Labeo rohita 60S ribosomal protein L17 (ROHU_020399) [A0A498N8N2]

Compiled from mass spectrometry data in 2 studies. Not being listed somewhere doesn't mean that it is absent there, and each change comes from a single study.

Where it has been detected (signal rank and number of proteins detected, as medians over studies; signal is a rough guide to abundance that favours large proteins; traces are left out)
- intestine; rank 440 of 2000 (1 study)
- kidney (Labeo rohita with Edwardsiella tarda); rank 300 of 660 (1 study)
- kidney; rank 340 of 820 (1 study)